Os10g0512700 protein (LOC_Os10g36870) in Oryza sativa

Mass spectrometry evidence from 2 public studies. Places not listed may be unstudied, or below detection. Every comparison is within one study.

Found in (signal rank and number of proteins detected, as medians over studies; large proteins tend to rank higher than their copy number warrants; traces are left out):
- shoot	rank 2200 of 4300 (1 study)
- leaf	rank 3100 of 6200 (1 study)
- shoot (Oryza sativa with Rhizoctonia solani)	rank 2700 of 4300 (1 study)